## RRP42 (Exosome complex component RRP42), Saccharomyces cerevisiae

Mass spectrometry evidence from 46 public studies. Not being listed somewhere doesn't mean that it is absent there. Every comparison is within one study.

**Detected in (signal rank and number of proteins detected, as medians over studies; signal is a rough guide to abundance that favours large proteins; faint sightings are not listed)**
- cultured cells | rank 1900 of 3700 (46 studies, middle half 1600 to 2100)

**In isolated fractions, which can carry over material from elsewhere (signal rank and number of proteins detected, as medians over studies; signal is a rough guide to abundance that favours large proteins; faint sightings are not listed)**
- cultured cells, 78,000 g pellet | rank 660 of 2800 (1 study)

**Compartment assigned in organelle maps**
- nucleus | yeast cells

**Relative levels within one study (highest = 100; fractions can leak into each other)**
- fractions of cultured cells: 78,000 g pellet 100, 24,000 g pellet 42, cytosol 37, 1,000 g pellet 26, down to 6,000 g pellet 20

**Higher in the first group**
- nitrogen limitation (C/N 50) vs carbon limitation [Saccharomyces cerevisiae chemostat cultures at dilution rate 0.2 per hour]: 1.7× (n=2)

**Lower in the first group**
- Zeocin vs untreated, in wild-type cells [chromatin fraction of alpha-factor G1-arrested Saccharomyces cerevisiae cells]: 1.4× (n=3)
- strain YSy764 vs wild-type BY4741, both in SCG medium [Saccharomyces cerevisiae cells]: 1.5× (n=3)